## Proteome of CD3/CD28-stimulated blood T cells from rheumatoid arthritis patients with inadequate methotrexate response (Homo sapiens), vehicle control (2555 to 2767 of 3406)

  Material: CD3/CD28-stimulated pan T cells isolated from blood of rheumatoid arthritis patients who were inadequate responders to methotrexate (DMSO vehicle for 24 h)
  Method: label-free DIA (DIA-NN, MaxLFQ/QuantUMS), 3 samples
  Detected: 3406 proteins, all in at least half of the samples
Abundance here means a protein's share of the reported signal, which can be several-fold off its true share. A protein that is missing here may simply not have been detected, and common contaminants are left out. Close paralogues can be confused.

  GTF3C5 – General transcription factor 3C polypeptide 5  18 ppm, found in 2 of 3
  FLYWCH2 – FLYWCH family member 2  17 ppm
  ATP11B – Phospholipid-transporting ATPase IF  17 ppm
  AKT1 – RAC-alpha serine/threonine-protein kinase  17 ppm
  ZYX – Zyxin  17 ppm
  RIOX2 – Ribosomal oxygenase 2  17 ppm
  GP5 – Platelet glycoprotein V  17 ppm, found in 2 of 3
  IFIT5 – Interferon-induced protein with tetratricopeptide repeats 5  17 ppm
  ATP8A1 – Phospholipid-transporting ATPase IA  17 ppm
  CHD1 – Chromodomain-helicase-DNA-binding protein 1  17 ppm, found in 2 of 3
  DHRS4 – Dehydrogenase/reductase SDR family member 4  17 ppm
  ACOT13 – Acyl-coenzyme A thioesterase 13  17 ppm, found in 2 of 3
  B2M – Beta-2-microglobulin  17 ppm, found in 2 of 3
  RYBP – RING1 and YY1-binding protein  17 ppm
  POLRMT – DNA-directed RNA polymerase, mitochondrial  17 ppm
  QSOX1 – Sulfhydryl oxidase 1  17 ppm
  PI4KA – Phosphatidylinositol 4-kinase alpha  17 ppm
  BTN3A3 – Butyrophilin subfamily 3 member A3  17 ppm, found in 2 of 3
  ATE1 – Arginyl-tRNA--protein transferase 1  17 ppm, found in 2 of 3
  MTPAP – Poly(A) RNA polymerase, mitochondrial  17 ppm
  CWC27 – Spliceosome-associated protein CWC27 homolog  17 ppm
  MT-CO2 – Cytochrome c oxidase subunit 2  17 ppm, found in 2 of 3
  GSK3B – Glycogen synthase kinase-3 beta  17 ppm
  POGLUT1 – Protein O-glucosyltransferase 1  17 ppm
  SH2D2A – SH2 domain-containing protein 2A  17 ppm
  LPCAT1 – Lysophosphatidylcholine acyltransferase 1  17 ppm, found in 2 of 3
  SFT2D2 – Vesicle transport protein SFT2B  17 ppm, found in 2 of 3
  DCTN6 – Dynactin subunit 6  17 ppm
  NSDHL – Sterol-4-alpha-carboxylate 3-dehydrogenase, decarboxylating  17 ppm
  PRNP – Major prion protein  17 ppm, found in 2 of 3
  LSM14B – Protein LSM14 homolog B  17 ppm
  ARID4B – AT-rich interactive domain-containing protein 4B  17 ppm
  TUT7 – Terminal uridylyltransferase 7  17 ppm
  TMEM63A – Mechanosensitive cation channel TMEM63A  17 ppm, found in 2 of 3
  TRAPPC4 – Trafficking protein particle complex subunit 4  17 ppm, found in 2 of 3
  MEMO1 – Protein MEMO1  17 ppm
  NSUN5 – 28S rRNA (cytosine-C(5))-methyltransferase  17 ppm
  RBM5 – RNA-binding protein 5  17 ppm
  INTS11 – Integrator complex subunit 11  17 ppm
  SEC24B – Protein transport protein Sec24B  17 ppm
  HECTD3 – E3 ubiquitin-protein ligase HECTD3  17 ppm
  NARS2 – Asparaginyl-tRNA synthetase  17 ppm
  ATAD1 – Outer mitochondrial transmembrane helix translocase  17 ppm
  TCAF2 – TRPM8 channel-associated factor 2  17 ppm
  GALNT2 – Polypeptide N-acetylgalactosaminyltransferase 2  17 ppm
  VKORC1L1 – Vitamin K epoxide reductase complex subunit 1-like protein 1  17 ppm
  UBE2I – SUMO-conjugating enzyme UBC9  17 ppm
  COL2A1 – Collagen alpha-1(II) chain  17 ppm
  MRPL39 – Large ribosomal subunit protein mL39  17 ppm
  PPM1B – Protein phosphatase 1B  16 ppm, found in 2 of 3
  CRIP2 – Cysteine-rich protein 2  16 ppm, found in 2 of 3
  PRPSAP1 – Phosphoribosyl pyrophosphate synthase-associated protein 1  16 ppm, found in 2 of 3
  PPP1R9B – Neurabin-2  16 ppm
  LEMD3 – Inner nuclear membrane protein Man1  16 ppm
  ANKLE2 – Ankyrin repeat and LEM domain-containing protein 2  16 ppm
  ORC2 – Origin recognition complex subunit 2  16 ppm
  STAG1 – Cohesin subunit SA-1  16 ppm, found in 2 of 3
  ARAF – Serine/threonine-protein kinase A-Raf  16 ppm
  KIN – DNA/RNA-binding protein KIN17  16 ppm
  DAD1 – Dolichyl-diphosphooligosaccharide--protein glycosyltransferase subunit DAD1  16 ppm, found in 2 of 3
  ABLIM1 – Actin-binding LIM protein 1  16 ppm
  CCDC88B – Coiled-coil domain-containing protein 88B  16 ppm
  HEXB – Beta-hexosaminidase subunit beta  16 ppm
  MAP4K1 – Mitogen-activated protein kinase kinase kinase kinase 1  16 ppm, found in 2 of 3
  RAB6B – Ras-related protein Rab-6B  16 ppm, found in 2 of 3
  ACTR1B – Beta-centractin  16 ppm, found in 2 of 3
  VPS26B – Vacuolar protein sorting-associated protein 26B  16 ppm, found in 2 of 3
  SIPA1 – Signal-induced proliferation-associated protein 1  16 ppm
  MT-CYB – Cytochrome b  16 ppm, found in 2 of 3
  MPP1 – 55 kDa erythrocyte membrane protein  16 ppm, found in 2 of 3
  KCTD12 – BTB/POZ domain-containing protein KCTD12  16 ppm
  CLPTM1 – Putative lipid scramblase CLPTM1  16 ppm
  ACBD3 – Golgi resident protein GCP60  16 ppm
  TMEM41B – Transmembrane protein 41B  16 ppm, found in 2 of 3
  CARM1 – Histone-arginine methyltransferase CARM1  16 ppm, found in 2 of 3
  PPIH – Peptidyl-prolyl cis-trans isomerase H  16 ppm, found in 2 of 3
  IMPDH1 – Inosine-5'-monophosphate dehydrogenase 1  16 ppm
  NUP85 – Nuclear pore complex protein Nup85  16 ppm
  TOR1A – Torsin-1A  16 ppm
  BPGM – Bisphosphoglycerate mutase  16 ppm
  TPP1 – Tripeptidyl-peptidase 1  16 ppm
  JAGN1 – Protein jagunal homolog 1  16 ppm, found in 2 of 3
  IKBKB – Inhibitor of nuclear factor kappa-B kinase subunit beta  16 ppm
  DHCR24 – Delta(24)-sterol reductase  16 ppm
  AARSD1 – Alanyl-tRNA editing protein Aarsd1  16 ppm
  NCF1/NCF1B – Neutrophil cytosol factor 1  16 ppm, found in 2 of 3
  STING1 – Stimulator of interferon genes protein  16 ppm
  PLCL2 – Inactive phospholipase C-like protein 2  16 ppm, found in 2 of 3
  ME1 – NADP-dependent malic enzyme  16 ppm, found in 2 of 3
  EXOC1 – Exocyst complex component 1  16 ppm, found in 2 of 3
  CLPB – Mitochondrial disaggregase  16 ppm
  RABGGTA – Geranylgeranyl transferase type-2 subunit alpha  16 ppm
  GTF2E2 – Transcription initiation factor IIE subunit beta  16 ppm
  RAP1GAP2 – Rap1 GTPase-activating protein 2  16 ppm
  FCGR3B – Low affinity immunoglobulin gamma Fc region receptor III-B  16 ppm
  FRYL – Protein furry homolog-like  16 ppm
  MYCBP2 – E3 ubiquitin-protein ligase MYCBP2  16 ppm, found in 2 of 3
  GMPPA – Mannose-1-phosphate guanylyltransferase regulatory subunit alpha  16 ppm
  RASA2 – Ras GTPase-activating protein 2  16 ppm
  DUS3L – tRNA-dihydrouridine(47) synthase [NAD(P)(+)]-like  16 ppm
  HSPBP1 – Hsp70-binding protein 1  15 ppm
  ELP2 – Elongator complex protein 2  15 ppm, found in 2 of 3
  NIPBL – Nipped-B-like protein  15 ppm
  URB2 – Unhealthy ribosome biogenesis protein 2 homolog  15 ppm
  TMEM192 – Transmembrane protein 192  15 ppm, found in 2 of 3
  SPAG7 – Sperm-associated antigen 7  15 ppm
  GNPAT – Dihydroxyacetone phosphate acyltransferase  15 ppm
  CPT2 – Carnitine O-palmitoyltransferase 2, mitochondrial  15 ppm
  RPF1 – Ribosome production factor 1  15 ppm
  RRAGA – Ras-related GTP-binding protein A  15 ppm, found in 2 of 3
  WDR5 – WD repeat-containing protein 5  15 ppm, found in 2 of 3
  DAAM1 – Disheveled-associated activator of morphogenesis 1  15 ppm, found in 2 of 3
  CUL5 – Cullin-5  15 ppm
  ACOT2 – Acyl-coenzyme A thioesterase 2, mitochondrial  15 ppm
  LIG3 – DNA ligase 3  15 ppm
  EXOC2 – Exocyst complex component 2  15 ppm
  RNF40 – E3 ubiquitin-protein ligase BRE1B  15 ppm
  NPM3 – Nucleoplasmin-3  15 ppm, found in 2 of 3
  MORC3 – MORC family CW-type zinc finger protein 3  15 ppm
  DUS1L – tRNA-dihydrouridine(16/17) synthase [NAD(P)(+)]-like  15 ppm
  ETS1 – Protein C-ets-1  15 ppm
  JMJD6 – Bifunctional arginine demethylase and lysyl-hydroxylase JMJD6  15 ppm, found in 2 of 3
  CAPNS1 – Calpain small subunit 1  15 ppm
  MRPL15 – Large ribosomal subunit protein uL15m  15 ppm
  WDHD1 – WD repeat and HMG-box DNA-binding protein 1  15 ppm
  SVIL – Supervillin  15 ppm
  NCAPD2 – Condensin complex subunit 1  15 ppm, found in 2 of 3
  AASDHPPT – L-aminoadipate-semialdehyde dehydrogenase-phosphopantetheinyl transferase  15 ppm, found in 2 of 3
  STX18 – Syntaxin-18  15 ppm
  TPD52L2 – Tumor protein D54  15 ppm, found in 2 of 3
  MTA1 – Metastasis-associated protein MTA1  15 ppm
  PPP1R10 – Serine/threonine-protein phosphatase 1 regulatory subunit 10  15 ppm
  PELO – Protein pelota homolog  15 ppm
  LARP7 – La-related protein 7  15 ppm
  BDH2 – Dehydrogenase/reductase SDR family member 6  15 ppm, found in 2 of 3
  OGFOD1 – Prolyl 3-hydroxylase OGFOD1  15 ppm
  GIPC1 – PDZ domain-containing protein GIPC1  15 ppm
  SQSTM1 – Sequestosome-1  15 ppm
  INPP4B – Inositol polyphosphate 4-phosphatase type II  15 ppm
  SBNO1 – Protein strawberry notch homolog 1  15 ppm
  CLIC4 – Chloride intracellular channel protein 4  15 ppm, found in 2 of 3
  PANK4 – 4'-phosphopantetheine phosphatase  15 ppm
  MASP1 – Mannan-binding lectin serine protease 1  15 ppm
  MRPL45 – Large ribosomal subunit protein mL45  15 ppm, found in 2 of 3
  AMPD3 – AMP deaminase 3  15 ppm
  CD2BP2 – CD2 antigen cytoplasmic tail-binding protein 2  15 ppm, found in 2 of 3
  NCOR2 – Nuclear receptor corepressor 2  15 ppm, found in 2 of 3
  ZC3H14 – Zinc finger CCCH domain-containing protein 14  14 ppm
  GLRX3 – Glutaredoxin-3  14 ppm
  DDX60 – Probable ATP-dependent RNA helicase DDX60  14 ppm
  TSPAN15 – Tetraspanin-15  14 ppm, found in 2 of 3
  DENND2D – DENN domain-containing protein 2D  14 ppm, found in 2 of 3
  GK – Glycerol kinase  14 ppm
  PSMG1 – Proteasome assembly chaperone 1  14 ppm
  SPART – Spartin  14 ppm
  ALG1 – Chitobiosyldiphosphodolichol beta-mannosyltransferase  14 ppm, found in 2 of 3
  CENPV – Centromere protein V  14 ppm
  ATXN10 – Ataxin-10  14 ppm
  NMI – N-myc-interactor  14 ppm
  DDB2 – DNA damage-binding protein 2  14 ppm
  MCTS1 – Malignant T-cell-amplified sequence 1  14 ppm, found in 2 of 3
  PHF3 – PHD finger protein 3  14 ppm, found in 2 of 3
  CRYZL1 – Quinone oxidoreductase-like protein 1  14 ppm
  PLCB2 – 1-phosphatidylinositol 4,5-bisphosphate phosphodiesterase beta-2  14 ppm
  ILVBL – 2-hydroxyacyl-CoA lyase 2  14 ppm, found in 2 of 3
  CSNK1G3/CSNK1G2 – Casein kinase I isoform gamma-3  14 ppm
  EP400 – E1A-binding protein p400  14 ppm, found in 2 of 3
  WDR26 – WD repeat-containing protein 26  14 ppm
  HELLS – Lymphoid-specific helicase  14 ppm, found in 2 of 3
  EMC3 – ER membrane protein complex subunit 3  14 ppm
  VDR – Vitamin D3 receptor  14 ppm
  DDX55 – ATP-dependent RNA helicase DDX55  14 ppm
  NUP58 – Nucleoporin p58/p45  14 ppm, found in 2 of 3
  ECE1 – Endothelin-converting enzyme 1  14 ppm
  SLC4A1AP – Kanadaptin  14 ppm
  NELFB – Negative elongation factor B  14 ppm
  NUB1 – NEDD8 ultimate buster 1  14 ppm, found in 2 of 3
  NDUFA4 – Cytochrome c oxidase subunit NDUFA4  14 ppm
  XRN1 – 5'-3' exoribonuclease 1  14 ppm
  DMAP1 – DNA methyltransferase 1-associated protein 1  14 ppm
  PPP2R5E – Serine/threonine-protein phosphatase 2A 56 kDa regulatory subunit epsilon isoform  14 ppm
  IPO9 – Importin-9  14 ppm
  ASS1 – Argininosuccinate synthase  14 ppm
  FASTKD2 – FAST kinase domain-containing protein 2, mitochondrial  14 ppm
  GTF3C2 – General transcription factor 3C polypeptide 2  14 ppm
  AUH – Methylglutaconyl-CoA hydratase, mitochondrial  14 ppm
  CPSF2 – Cleavage and polyadenylation specificity factor subunit 2  14 ppm, found in 2 of 3
  CDIPT – CDP-diacylglycerol--inositol 3-phosphatidyltransferase  14 ppm
  TIA1 – Cytotoxic granule associated RNA binding protein TIA1  14 ppm
  PRKD2 – Serine/threonine-protein kinase D2  14 ppm
  HSDL1 – Inactive hydroxysteroid dehydrogenase-like protein 1  14 ppm, found in 2 of 3
  GPR171 – G-protein coupled receptor 171  14 ppm
  AP3M1 – AP-3 complex subunit mu-1  14 ppm
  RABGEF1 – Rab5 GDP/GTP exchange factor  14 ppm
  NCOA3 – Nuclear receptor coactivator 3  14 ppm, found in 2 of 3
  PDK1 – [Pyruvate dehydrogenase (acetyl-transferring)] kinase isozyme 1, mitochondrial  14 ppm
  CLDN5 – Claudin-5  14 ppm, found in 2 of 3
  DUS2 – tRNA-dihydrouridine(20) synthase [NAD(P)+]-like  14 ppm
  MEPCE – 7SK snRNA methylphosphate capping enzyme  14 ppm
  PLCG2 – 1-phosphatidylinositol 4,5-bisphosphate phosphodiesterase gamma-2  14 ppm, found in 2 of 3
  CDC16 – Cell division cycle protein 16 homolog  13 ppm
  ZNF326 – DBIRD complex subunit ZNF326  13 ppm
  ECI2 – Enoyl-CoA delta isomerase 2  13 ppm, found in 2 of 3
  DYNC1LI2 – Cytoplasmic dynein 1 light intermediate chain 2  13 ppm
  RBBP5 – Retinoblastoma-binding protein 5  13 ppm, found in 2 of 3
  SMPD4 – Sphingomyelin phosphodiesterase 4  13 ppm
  PGP – Glycerol-3-phosphate phosphatase  13 ppm
  OSBPL3 – Oxysterol-binding protein-related protein 3  13 ppm
  METTL2B – tRNA N(3)-cytidine methyltransferase METTL2B  13 ppm, found in 2 of 3
  P2RX1 – P2X purinoceptor 1  13 ppm, found in 2 of 3
  INTS10 – Integrator complex subunit 10  13 ppm
  TBP – TATA-box-binding protein  13 ppm, found in 2 of 3
  BAG2 – BAG family molecular chaperone regulator 2  13 ppm